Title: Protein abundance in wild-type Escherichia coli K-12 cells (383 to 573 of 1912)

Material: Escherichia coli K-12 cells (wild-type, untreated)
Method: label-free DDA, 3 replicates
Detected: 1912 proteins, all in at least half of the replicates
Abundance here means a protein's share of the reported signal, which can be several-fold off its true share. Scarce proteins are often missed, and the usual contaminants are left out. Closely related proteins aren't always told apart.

Uncharacterized protein YbiB (ybiB): 0.039%; Putative ABC transporter arginine-binding protein 2 (artI): 0.038%; Oxygen-insensitive NADPH nitroreductase (nfsA): 0.038%; Chemotaxis protein CheA (cheA): 0.038%; Ribonucleoside-diphosphate reductase 1 subunit alpha (nrdA): 0.038%; Glutamate-1-semialdehyde 2,1-aminomutase (hemL): 0.038%; ATP-dependent Clp protease ATP-binding subunit ClpX (clpX): 0.038%; Outer membrane lipoprotein DolP (dolP): 0.038%; Flagellar hook-associated protein 3 (flgL): 0.037%; Transcription antitermination protein NusB (nusB): 0.037%; 2-hydroxy-3-oxopropionate reductase (garR): 0.037%; Probable hypoxanthine oxidase XdhD (xdhD): 0.037%; Outer membrane protein assembly factor BamE (bamE): 0.037%; Periplasmic oligopeptide-binding protein OppA (oppA): 0.037%; NADH-quinone oxidoreductase subunit E (nuoE): 0.037%; Protein GnsB (gnsB): 0.037%; DNA helicase IV (helD): 0.036%; Type-1 fimbrial protein, A chain (fimA): 0.036%; Succinate dehydrogenase cytochrome b556 subunit (sdhC): 0.036%; Glucose-1-phosphate thymidylyltransferase 1 (rfbA): 0.036%; Dihydroneopterin triphosphate 2'-epimerase (folX): 0.036%; Quinone-dependent D-lactate dehydrogenase (dld): 0.036%.
Chaperone protein DnaJ (dnaJ): 0.035%; Ubiquinone/menaquinone biosynthesis C-methyltransferase UbiE (ubiE): 0.035%; Phosphoenolpyruvate carboxylase (ppc): 0.035%; Flagellar protein FliL (fliL): 0.035%; RNA chaperone ProQ (proQ): 0.035%; PTS system mannose-specific EIIAB component (manX): 0.034%; Pyrimidine-specific ribonucleoside hydrolase RihA (rihA): 0.034%; Glucans biosynthesis protein G (mdoG): 0.034%; Tol-Pal system protein TolB (tolB): 0.034%; Ribonuclease R (rnr): 0.034%; Pyrroline-5-carboxylate reductase (proC): 0.034%; Membrane protein insertase YidC (yidC): 0.034%; DNA gyrase subunit B (gyrB): 0.034%; ATP-dependent RNA helicase DeaD (deaD): 0.034%; Z-ring associated protein G (zapG): 0.034%; Probable quinol monooxygenase YgiN (ygiN): 0.033%; D-methionine-binding lipoprotein MetQ (metQ): 0.033%; Phosphoglucomutase (pgm): 0.033%; Uronate isomerase (uxaC): 0.033%; DNA-binding dual transcriptional regulator OmpR (ompR): 0.033%; Tryptophan--tRNA ligase (trpS): 0.033%; Glucose-1-phosphate adenylyltransferase (glgC): 0.033%.
Succinate dehydrogenase hydrophobic membrane anchor subunit (sdhD): 0.032%; Protein/nucleic acid deglycase 1 (hchA): 0.032%; tRNA-2-methylthio-N(6)-dimethylallyladenosine synthase (miaB): 0.032%; Phage shock protein A (pspA): 0.032%; dTDP-glucose 4,6-dehydratase 1 (rfbB): 0.032%; NH(3)-dependent NAD(+) synthetase (nadE): 0.032%; Biosynthetic arginine decarboxylase (speA): 0.032%; Superoxide dismutase [Mn] (sodA): 0.032%; Elongation factor P-like protein (yeiP): 0.032%; Delta-aminolevulinic acid dehydratase (hemB): 0.032%; L-serine dehydratase 1 (sdaA): 0.032%; Protein YjdM (yjdM): 0.032%; Glutamine transport ATP-binding protein GlnQ (glnQ): 0.032%; Glutamate/aspartate import solute-binding protein (gltI): 0.031%; Glucose-6-phosphate 1-dehydrogenase (zwf): 0.031%; Formate dehydrogenase-O major subunit (fdoG): 0.031%; Modulator of FtsH protease HflC (hflC): 0.031%; Tellurite methyltransferase (tehB): 0.031%; Outer membrane protein assembly factor BamD (bamD): 0.031%; Uncharacterized lipoprotein YajG (yajG): 0.031%; Phospho-2-dehydro-3-deoxyheptonate aldolase, Phe-sensitive (aroG): 0.031%; 2,3-bisphosphoglycerate-independent phosphoglycerate mutase (gpmI): 0.031%.
Flagellar motor switch protein FliN (fliN): 0.031%; Acetyl-coenzyme A synthetase (acs): 0.031%; Galactose/methyl galactoside import ATP-binding protein MglA (mglA): 0.03%; Signal recognition particle protein (ffh): 0.03%; Aconitate hydratase A (acnA): 0.03%; Probable transcriptional regulatory protein YeeN (yeeN): 0.03%; Nitrate/nitrite response regulator protein NarL (narL): 0.029%; Ribonucleoside-diphosphate reductase 1 subunit beta (nrdB): 0.029%; Putative aminohydrolase SsnA (ssnA): 0.029%; Intermembrane phospholipid transport system binding protein MlaC (mlaC): 0.029%; Long-chain fatty acid transport protein (fadL): 0.028%; Dipeptide-binding protein (dppA): 0.028%; PTS system mannitol-specific EIICBA component (mtlA): 0.028%; Acyl carrier protein (acpP): 0.028%; Peptide methionine sulfoxide reductase MsrB (msrB): 0.028%; tRNA (cytidine/uridine-2'-O-)-methyltransferase TrmJ (trmJ): 0.028%; Lactoylglutathione lyase (gloA): 0.028%; Sorbitol-6-phosphate 2-dehydrogenase (srlD): 0.028%; FKBP-type peptidyl-prolyl cis-trans isomerase SlyD (slyD): 0.027%; Arginine--tRNA ligase (argS): 0.027%; Glutathione reductase (gor): 0.027%; Malonyl CoA-acyl carrier protein transacylase (fabD): 0.027%.
PhoH-like protein (ybeZ): 0.027%; Methionine aminopeptidase (map): 0.027%; NADH-quinone oxidoreductase subunit L (nuoL): 0.027%; Protein translocase subunit SecD (secD): 0.027%; RNA polymerase sigma factor FliA (fliA): 0.027%; S-(hydroxymethyl)glutathione dehydrogenase (frmA): 0.026%; Shikimate kinase 1 (aroK): 0.026%; 1,4-dihydroxy-2-naphthoyl-CoA synthase (menB): 0.026%; Dye-decolorizing peroxidase YfeX (yfeX): 0.026%; Ancillary SecYEG translocon subunit (yfgM): 0.026%; NADPH-dependent aldehyde reductase YqhD (yqhD): 0.026%; Malate synthase G (glcB): 0.026%; D-alanine--D-alanine ligase A (ddlA): 0.026%; Diaminopropionate ammonia-lyase (ygeX): 0.025%; Dipeptidyl carboxypeptidase (dcp): 0.025%; Antigen 43 (flu): 0.025%; Uncharacterized protein YiaF (yiaF): 0.025%; ATP-dependent RNA helicase RhlB (rhlB): 0.025%; Pyrimidine/purine nucleotide 5'-monophosphate nucleosidase (ppnN): 0.025%; Probable L,D-transpeptidase YbiS (ybiS): 0.025%; Transcriptional regulatory protein RcsB (rcsB): 0.025%; SsrA-binding protein (smpB): 0.024%.
Negative regulator of flagellin synthesis (flgM): 0.024%; Ribosomal small subunit pseudouridine synthase A (rsuA): 0.024%; Peptidyl-prolyl cis-trans isomerase A (ppiA): 0.024%; Uncharacterized protein YqjD (yqjD): 0.024%; Protein YdgA (ydgA): 0.024%; DNA-binding protein StpA (stpA): 0.024%; ATP synthase subunit c (atpE): 0.024%; Glyoxalase ElbB (elbB): 0.024%; Stationary-phase-induced ribosome-associated protein (sra): 0.024%; Polyamine aminopropyltransferase (speE): 0.024%; Mannitol-1-phosphate 5-dehydrogenase (mtlD): 0.024%; Putative glucose-6-phosphate 1-epimerase (yeaD): 0.023%; Molybdopterin molybdenumtransferase (moeA): 0.023%; DNA polymerase I (polA): 0.023%; Lipopolysaccharide export system protein LptA (lptA): 0.023%; Intermembrane phospholipid transport system binding protein MlaD (mlaD): 0.023%; Cysteine--tRNA ligase (cysS): 0.023%; Mannonate dehydratase (uxuA): 0.023%; RutC family protein YoaB (yoaB): 0.023%; Peptide transporter CstA (cstA): 0.023%; Threonine synthase (thrC): 0.023%; Fumarate reductase iron-sulfur subunit (frdB): 0.023%.
Bifunctional protein HldE (hldE): 0.023%; GTP cyclohydrolase 1 (folE): 0.023%; 4-hydroxy-3-methylbut-2-en-1-yl diphosphate synthase (flavodoxin) (ispG): 0.022%; Deoxyuridine 5'-triphosphate nucleotidohydrolase (dut): 0.022%; Glutathione S-transferase GstA (gstA): 0.022%; Uncharacterized protein YggE (yggE): 0.022%; Cell division topological specificity factor (minE): 0.022%; Uncharacterized protein YgfM (ygfM): 0.022%; ATP-dependent Clp protease ATP-binding subunit ClpA (clpA): 0.022%; GMP reductase (guaC): 0.022%; Thiol:disulfide interchange protein DsbC (dsbC): 0.022%; Agmatinase (speB): 0.022%; Exodeoxyribonuclease III (xthA): 0.021%; Oxidoreductase UcpA (ucpA): 0.021%; Maltodextrin phosphorylase (malP): 0.021%; Protein HemX (hemX): 0.021%; Probable acrylyl-CoA reductase AcuI (acuI): 0.021%; Ribonuclease 3 (rnc): 0.021%; ATP-dependent protease subunit HslV (hslV): 0.021%; Flagellar motor switch protein FliM (fliM): 0.021%; Pantothenate synthetase (panC): 0.021%; Flagellar hook-associated protein 2 (fliD): 0.021%.
Flagellar hook-associated protein 1 (flgK): 0.021%; Erythronate-4-phosphate dehydrogenase (pdxB): 0.021%; 4-hydroxy-tetrahydrodipicolinate reductase (dapB): 0.021%; Transcriptional regulatory protein PhoP (phoP): 0.021%; Peptide chain release factor RF3 (prfC): 0.02%; Ribosome hibernation promoting factor (hpf): 0.02%; Uncharacterized protein YibN (yibN): 0.02%; Cytoskeleton protein RodZ (rodZ): 0.02%; Cytosol aminopeptidase (pepA): 0.02%; LPS-assembly protein LptD (lptD): 0.02%; Sigma factor-binding protein Crl (crl): 0.02%; D-alanyl-D-alanine carboxypeptidase DacC (dacC): 0.02%; Spermidine N(1)-acetyltransferase (speG): 0.02%; Glycerol-3-phosphate transporter (glpT): 0.02%; Outer-membrane lipoprotein carrier protein (lolA): 0.02%; Orotidine 5'-phosphate decarboxylase (pyrF): 0.02%; Glyoxylate/hydroxypyruvate reductase B (ghrB): 0.02%; Beta-1,6-galactofuranosyltransferase WbbI (wbbI): 0.02%; dTDP-4-dehydrorhamnose reductase (rfbD): 0.02%; DNA topoisomerase 1 (topA): 0.02%; Flagellar brake protein YcgR (ycgR): 0.02%; Glutamate--cysteine ligase (gshA): 0.02%.
Ribosomal protein uL3 glutamine methyltransferase (prmB): 0.02%; PTS system mannose-specific EIID component (manZ): 0.02%; Bifunctional protein FolD (folD): 0.02%; 6-phosphogluconolactonase (pgl): 0.019%; Phosphoserine aminotransferase (serC): 0.019%; Hypoxanthine phosphoribosyltransferase (hpt): 0.019%; Probable GTP-binding protein EngB (engB): 0.019%; Ecotin (eco): 0.019%; Molybdopterin adenylyltransferase (mog): 0.019%; Deoxyribose-phosphate aldolase (deoC): 0.019%; Pyridoxine 5'-phosphate synthase (pdxJ): 0.019%; UDP-N-acetylglucosamine 1-carboxyvinyltransferase (murA): 0.019%; Negative modulator of initiation of replication (seqA): 0.019%; Low specificity L-threonine aldolase (ltaE): 0.019%; NAD(P)H-flavin reductase (fre): 0.019%.